**Flavobacterium johnsoniae Fjoh_0493, MotA/TolQ/ExbB proton channel**

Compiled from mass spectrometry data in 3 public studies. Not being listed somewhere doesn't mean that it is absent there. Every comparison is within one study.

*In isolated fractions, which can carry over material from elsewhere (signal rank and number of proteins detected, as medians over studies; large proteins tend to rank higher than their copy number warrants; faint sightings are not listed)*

* cultured cells, membranes  rank 100 of 1700 (2 studies, 17 to 180)
* cultured cells, outer membrane  rank 130 of 1800 (1 study)
* cultured cells, soluble fraction  rank 410 of 2400 (1 study)